# PITPNB Phosphatidylinositol transfer protein beta, Macaca fascicularis

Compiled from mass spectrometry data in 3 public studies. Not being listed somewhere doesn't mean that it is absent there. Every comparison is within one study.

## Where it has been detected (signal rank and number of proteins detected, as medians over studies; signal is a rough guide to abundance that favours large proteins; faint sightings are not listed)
- cerebral cortex | #760 of 5300 (1 study)
- spinal cord | #860 of 5200 (1 study)
- liver | #1000 of 4300 (1 study)

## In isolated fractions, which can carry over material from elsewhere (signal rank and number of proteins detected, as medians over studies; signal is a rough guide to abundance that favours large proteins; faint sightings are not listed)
- cerebral cortex, synaptosomes | #1100 of 7900 (1 study)